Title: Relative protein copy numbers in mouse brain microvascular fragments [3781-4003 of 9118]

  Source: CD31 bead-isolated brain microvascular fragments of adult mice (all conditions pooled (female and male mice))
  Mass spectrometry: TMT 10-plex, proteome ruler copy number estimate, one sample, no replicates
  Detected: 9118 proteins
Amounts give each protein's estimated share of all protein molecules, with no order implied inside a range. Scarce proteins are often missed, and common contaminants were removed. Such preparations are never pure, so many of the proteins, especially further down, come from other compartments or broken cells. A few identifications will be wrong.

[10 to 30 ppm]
1110059E24Rik (Uncharacterized protein C9orf85 homolog); Aak1 (AP2 associated kinase 1); Aamp (angio-associated migratory protein); Abcc9 (ATP-binding cassette sub-family C member 9): annotated in: membrane; Abraxas2 (BRISC complex subunit); Adam22 (Disintegrin and metalloproteinase domain-containing protein 22): annotated in: cell membrane and cell projection; Adcy4 (Adenylate cyclase type 4): annotated in: cell membrane and cytoplasm; Agrn (agrin); Agtrap (Type-1 angiotensin II receptor-associated protein): annotated in: endoplasmic reticulum and Golgi; Aifm2 (Ferroptosis suppressor protein 1): annotated in: lipid droplet and cell membrane; Akap1 (A-kinase anchor protein 1, mitochondrial): annotated in: mitochondrion and endoplasmic reticulum.
Aldh18a1 (Delta-1-pyrroline-5-carboxylate synthase): annotated in: mitochondrion; Anks1 (ankyrin repeat and SAM domain containing 1); Arap3 (Arf-GAP with Rho-GAP domain, ANK repeat and PH domain-containing protein 3): annotated in: cytoplasm and cell membrane; Arfgap1 (ADP-ribosylation factor GTPase-activating protein 1): annotated in: cytoplasm and Golgi; Armh3 (Armadillo-like helical domain-containing protein 3): annotated in: Golgi and cytoplasm; Arrdc1 (arrestin domain containing 1); Aspscr1 (Tether containing UBX domain for GLUT4): annotated in: endomembrane system and endoplasmic reticulum; Atg7 (Ubiquitin-like modifier-activating enzyme ATG7): annotated in: cytoplasm and preautophagosomal structure; Atp11a (ATPase, class VI, type 11A); Bche (Cholinesterase): annotated in: secreted; Bckdk (branched chain ketoacid dehydrogenase kinase).
Bid (BH3-interacting domain death agonist): annotated in: cytoplasm and mitochondrion; Bola3 (bolA-like 3 (E. coli)); Brix1 (Ribosome biogenesis protein BRX1 homolog): annotated in: nucleus and nucleolus; Bzw2 (eIF5-mimic protein 1): annotated in: cytoplasm; C030006K11Rik (UPF0598 protein C8orf82 homolog); Cant1 (Soluble calcium-activated nucleotidase 1): annotated in: endoplasmic reticulum and Golgi; Cast (Calpastatin); Cc2d1b (coiled-coil and C2 domain containing 1B); Cdk2 (Cyclin-dependent kinase 2): annotated in: cytoplasm and cytoskeleton; Cdkn2aip (CDKN2A-interacting protein): annotated in: nucleus and nucleoplasm; Cog7 (component of oligomeric golgi complex 7).
Commd8 (COMM domain-containing protein 8): annotated in: cytoplasm and nucleus; Cpsf7 (Cleavage and polyadenylation specificity factor subunit 7): annotated in: nucleus and cytoplasm; Cstf2 (Cleavage stimulation factor subunit 2): annotated in: nucleus; Ctdp1 (RNA polymerase II subunit A C-terminal domain phosphatase): annotated in: nucleus and cytoplasm; Ctdspl2 (CTD small phosphatase-like protein 2); Cthrc1 (Collagen triple helix repeat-containing protein 1): annotated in: secreted and extracellular space; Cuedc1 (CUE domain-containing protein 1); Cul4a (Cullin-4A); Cuta (cutA divalent cation tolerance homolog); Dap3 (Small ribosomal subunit protein mS29): annotated in: mitochondrion; Dis3 (Exosome complex exonuclease RRP44): annotated in: cytoplasm and nucleus.
Dock2 (Dedicator of cytokinesis protein 2): annotated in: endomembrane system and cytoplasm; Dock9 (dedicator of cytokinesis 9); Dpp8 (Dipeptidyl peptidase 8): annotated in: cytoplasm; Dpp9 (Dipeptidyl peptidase 9): annotated in: cytoplasm and cytosol; Dpysl4 (dihydropyrimidinase-like 4); Dsp (Desmoplakin): annotated in: cell junction and desmosome; Dusp23 (Dual specificity protein phosphatase 23): annotated in: cytoplasm and cytosol; E2f4 (Transcription factor E2F4): annotated in: nucleus; Ecpas (Proteasome adapter and scaffold protein ECM29): annotated in: endoplasmic reticulum and endosome; Eef1akmt2 (EEF1A lysine methyltransferase 2): annotated in: cytoplasm and nucleus; Elac2 (Zinc phosphodiesterase ELAC protein 2): annotated in: mitochondrion and nucleus.
Elp1 (Elongator complex protein 1): annotated in: cytoplasm and nucleus; Elp6 (elongator acetyltransferase complex subunit 6); Endog (Endonuclease G, mitochondrial): annotated in: mitochondrion; Fam118b (Protein FAM118B): annotated in: nucleus and cajal body; Fam20b (Glycosaminoglycan xylosylkinase): annotated in: Golgi; Fam32a (Protein FAM32A): annotated in: nucleus; Fars2 (Phenylalanine--tRNA ligase, mitochondrial): annotated in: mitochondrion; Fcgr1 (High affinity immunoglobulin gamma Fc receptor I): annotated in: cell membrane; Fgd5 (FYVE, RhoGEF and PH domain containing 5); Gab1 (GRB2-associated-binding protein 1); Galc (Galactocerebrosidase): annotated in: lysosome.
Get1 (Guided entry of tail-anchored proteins factor 1): annotated in: endoplasmic reticulum; Gfpt1 (Glutamine--fructose-6-phosphate aminotransferase [isomerizing] 1); Gfus (GDP-L-fucose synthase); Ghdc (GH3 domain-containing protein): annotated in: endoplasmic reticulum and nucleus; Gla (Alpha-galactosidase A): annotated in: lysosome; Gnb5 (Guanine nucleotide-binding protein subunit beta-5): annotated in: membrane; Golph3 (Golgi phosphoprotein 3): annotated in: Golgi and mitochondrion; Gosr1 (Golgi SNAP receptor complex member 1): annotated in: Golgi; Gprc5c (G protein-coupled receptor, family C, group 5, member C); Gtpbp4 (GTP-binding protein 4): annotated in: nucleus and nucleolus; Gxylt1 (Glucoside xylosyltransferase 1): annotated in: membrane.
Gys1 (glycogen synthase 1, muscle); H1f10 (H1.10 linker histone); H6pd (GDH/6PGL endoplasmic bifunctional protein): annotated in: endoplasmic reticulum; Hid1 (Protein HID1): annotated in: cytoplasm and Golgi; Homer3 (Homer protein homolog 3): annotated in: cytoplasm and postsynaptic density; Ift22 (Intraflagellar transport protein 22 homolog): annotated in: cell projection and cilium; Igf2bp2 (insulin-like growth factor 2 mRNA binding protein 2); Il1rap (Interleukin-1 receptor accessory protein): annotated in: cell membrane and secreted; Il6st (Interleukin-6 receptor subunit beta): annotated in: cell membrane; Ilvbl (2-hydroxyacyl-CoA lyase 2): annotated in: endoplasmic reticulum; Iqsec1 (IQ motif and Sec7 domain 1).
Irf9 (Interferon regulatory factor 9): annotated in: nucleus; Itgb8 (Integrin beta-8): annotated in: cell membrane; Ivns1abp (Influenza virus NS1A-binding protein homolog): annotated in: cytoplasm and cytoskeleton; Jmy (junction-mediating and regulatory protein); Kat2b (Histone acetyltransferase KAT2B): annotated in: nucleus and cytoplasm; Kat8 (Histone acetyltransferase KAT8): annotated in: nucleus and chromosome; Kbtbd11 (Kelch repeat and BTB domain-containing protein 11); Kcnab2 (potassium voltage-gated channel, shaker-related subfamily, beta member 2); Kif3a (kinesin family member 3A); Kif3b (Kinesin-like protein KIF3B): annotated in: cytoplasm and cytoskeleton; Kyat1 (Kynurenine--oxoglutarate transaminase 1): annotated in: cytoplasm and cytosol.
Lbh (Protein LBH): annotated in: nucleus and cytoplasm; Lin9 (Protein lin-9 homolog): annotated in: nucleus and nucleoplasm; Lrp1 (low density lipoprotein receptor-related protein 1); Lrrc40 (leucine rich repeat containing 40); Mafk (Transcription factor MafK): annotated in: nucleus; Man2a1 (Alpha-mannosidase 2): annotated in: Golgi; Map2k3 (Dual specificity mitogen-activated protein kinase kinase 3); Mbd2 (Methyl-CpG-binding domain protein 2): annotated in: nucleus and chromosome; Mcfd2 (Multiple coagulation factor deficiency protein 2 homolog): annotated in: endoplasmic reticulum and Golgi; Mcts1 (Malignant T-cell-amplified sequence 1): annotated in: cytoplasm; Mettl14 (methyltransferase like 14).
Mipep (Mitochondrial intermediate peptidase): annotated in: mitochondrion; Mknk1 (MAP kinase-interacting serine/threonine kinase 1); Mms19 (MMS19 nucleotide excision repair protein homolog): annotated in: nucleus and cytoplasm; Mob1b (MOB kinase activator 1B): annotated in: cytoplasm and nucleus; Mphosph6 (M-phase phosphoprotein 6): annotated in: nucleus and nucleolus; Mrpl28 (Large ribosomal subunit protein bL28m): annotated in: mitochondrion; Mrps15 (Small ribosomal subunit protein uS15m): annotated in: mitochondrion; Mrps27 (Small ribosomal subunit protein mS27): annotated in: cytoplasm and mitochondrion; Msh2 (DNA mismatch repair protein Msh2): annotated in: nucleus and chromosome; Mybbp1a (Myb-binding protein 1A): annotated in: nucleus and nucleolus; Naxe (NAD(P)H-hydrate epimerase): annotated in: mitochondrion and secreted.
Ncf4 (Neutrophil cytosol factor 4): annotated in: cytoplasm and cytosol; Ndufaf7 (Protein arginine methyltransferase NDUFAF7, mitochondrial): annotated in: mitochondrion; Nln (Neurolysin, mitochondrial): annotated in: mitochondrion and cytoplasm; Nos2 (nitric oxide synthase 2, inducible); Npc1 (NPC intracellular cholesterol transporter 1): annotated in: late endosome membrane and lysosome; Nrp1 (Neuropilin-1): annotated in: mitochondrion and cell membrane; Nrxn1 (neurexin I); Nubp2 (nucleotide binding protein 2); Nudt9 (ADP-ribose pyrophosphatase, mitochondrial): annotated in: mitochondrion; Nup205 (nucleoporin 205); Nynrin (NYN domain and retroviral integrase containing).
Ociad1 (OCIA domain-containing protein 1): annotated in: endosome; Odf2 (Outer dense fiber protein 2): annotated in: cytoplasm and cytoskeleton; Os9 (Protein OS-9): annotated in: endoplasmic reticulum; Osmr (oncostatin M receptor); Otud6b (Deubiquitinase OTUD6B); Otulin (Ubiquitin thioesterase otulin): annotated in: cytoplasm; Pak4 (Serine/threonine-protein kinase PAK 4): annotated in: cytoplasm; Pals1 (Protein PALS1): annotated in: Golgi and cell membrane; Parg (poly (ADP-ribose) glycohydrolase); Parp3 (Protein mono-ADP-ribosyltransferase PARP3): annotated in: nucleus and chromosome; Pbdc1 (Protein PBDC1).
Pcnt (pericentrin (kendrin)); Pde5a (phosphodiesterase 5A, cGMP-specific); Pdlim5 (PDZ and LIM domain protein 5): annotated in: postsynaptic density and presynapse; Pdzd8 (PDZ domain-containing protein 8): annotated in: endoplasmic reticulum; Pef1 (Peflin): annotated in: cytoplasm and endoplasmic reticulum; Pes1 (Pescadillo homolog): annotated in: nucleus and nucleolus; Pex19 (Peroxisomal biogenesis factor 19): annotated in: cytoplasm and peroxisome; Pigt (GPI-anchor transamidase component PIGT): annotated in: endoplasmic reticulum; Plce1 (1-phosphatidylinositol 4,5-bisphosphate phosphodiesterase epsilon-1): annotated in: cytoplasm and cytosol; Ppp3cb (protein phosphatase 3, catalytic subunit, beta isoform); Ppp6r1 (Serine/threonine-protein phosphatase 6 regulatory subunit 1): annotated in: cytoplasm.
Prkg1 (cGMP-dependent protein kinase 1): annotated in: cytoplasm; Prps2 (Ribose-phosphate pyrophosphokinase 2); Ptbp2 (Polypyrimidine tract-binding protein 2): annotated in: nucleus; Pvr (poliovirus receptor); Rab28 (Ras-related protein Rab-28): annotated in: cell membrane and cytoplasm; Rab3c (RAB3C, member RAS oncogene family); Rabep2 (Rab GTPase-binding effector protein 2): annotated in: cytoplasm and early endosome; Retreg3 (Reticulophagy regulator 3): annotated in: endoplasmic reticulum; Rint1 (RAD50-interacting protein 1): annotated in: cytoplasm and endoplasmic reticulum; Rmnd1 (Required for meiotic nuclear division protein 1 homolog): annotated in: mitochondrion; Rnf170 (E3 ubiquitin-protein ligase RNF170): annotated in: endoplasmic reticulum.
Rpa3 (Replication protein A 14 kDa subunit): annotated in: nucleus; Rrm1 (Ribonucleoside-diphosphate reductase large subunit): annotated in: cytoplasm; Rrs1 (Ribosome biogenesis regulatory protein homolog): annotated in: nucleus and nucleolus; Rtp4 (Receptor-transporting protein 4): annotated in: membrane and cytoplasm; Sap30bp (SAP30-binding protein): annotated in: nucleus; Sardh (Sarcosine dehydrogenase, mitochondrial): annotated in: mitochondrion; Scd2 (stearoyl-Coenzyme A desaturase 2); Sdc2 (Syndecan-2): annotated in: membrane; Selenom (Selenoprotein M): annotated in: cytoplasm and perinuclear region; Sfxn2 (sideroflexin 2); Sgms1 (Phosphatidylcholine:ceramide cholinephosphotransferase 1): annotated in: Golgi.
Sirt7 (NAD-dependent protein deacetylase sirtuin-7): annotated in: nucleus and nucleolus; Slc25a32 (solute carrier family 25, member 32); Slc25a36 (solute carrier family 25, member 36); Slc25a42 (solute carrier family 25, member 42); Slc38a5 (Sodium-coupled neutral amino acid transporter 5): annotated in: cell membrane; Slc4a2 (solute carrier family 4 (anion exchanger), member 2); Slc6a9 (Sodium- and chloride-dependent glycine transporter 1): annotated in: cell membrane; Slc8a1 (solute carrier family 8 (sodium/calcium exchanger), member 1); Slk (STE20-like serine/threonine-protein kinase): annotated in: cytoplasm; Sms (Spermine synthase); Sorbs2 (sorbin and SH3 domain containing 2).
Sox18 (Transcription factor SOX-18): annotated in: nucleus; Sp100 (nuclear antigen Sp100); Ssu72 (RNA polymerase II subunit A C-terminal domain phosphatase SSU72): annotated in: nucleus and cytoplasm; Stam2 (Signal transducing adapter molecule 2): annotated in: cytoplasm and early endosome membrane; Svil (Supervillin): annotated in: cell membrane and cytoplasm; Taok1 (Serine/threonine-protein kinase TAO1): annotated in: cytoplasm; Tbc1d4 (TBC1 domain family, member 4); Tbck (TBC domain-containing protein kinase-like protein): annotated in: cytoplasm and cytoskeleton; Tmed8 (Protein TMED8); Tmem51 (Transmembrane protein 51): annotated in: membrane; Tram2 (Translocating chain-associated membrane protein 2): annotated in: membrane.
Trappc11 (Trafficking protein particle complex subunit 11): annotated in: Golgi; Trim65 (E3 ubiquitin-protein ligase TRIM65): annotated in: cytoplasm; Trmt10c (tRNA methyltransferase 10 homolog C): annotated in: mitochondrion; Trmt6 (tRNA (adenine(58)-N(1))-methyltransferase non-catalytic subunit TRM6): annotated in: nucleus; Tspan3 (Tetraspanin-3): annotated in: membrane; Uba6 (Ubiquitin-like modifier-activating enzyme 6); Ubac2 (Ubiquitin-associated domain-containing protein 2): annotated in: endoplasmic reticulum; Ube2g1 (Ubiquitin-conjugating enzyme E2 G1); Ube2q1 (Ubiquitin-conjugating enzyme E2 Q1): annotated in: nucleus and cell projection; Upp1 (Uridine phosphorylase 1); Uprt (Uracil phosphoribosyltransferase homolog): annotated in: cytoplasm and nucleus.
Usf2 (upstream transcription factor 2); Vamp1 (vesicle-associated membrane protein 1); Vps50 (Syndetin): annotated in: recycling endosome and membrane; Vps51 (Vacuolar protein sorting-associated protein 51 homolog): annotated in: Golgi and recycling endosome; Vwa8 (von Willebrand factor A domain-containing protein 8): annotated in: mitochondrion; Washc3 (WASH complex subunit 3); Washc5 (WASH complex subunit 5): annotated in: cytoplasm and cytosol; Wdr83 (WD repeat domain containing 83); Wfs1 (Wolframin): annotated in: endoplasmic reticulum and cytoplasmic vesicle; Yeats4 (YEATS domain-containing protein 4): annotated in: nucleus; Ythdc1 (YTH domain-containing protein 1): annotated in: nucleus.
Zc2hc1a (Zinc finger C2HC domain-containing protein 1A); Zhx2 (Zinc fingers and homeoboxes protein 2): annotated in: nucleus; Znhit1 (zinc finger, HIT domain containing 1).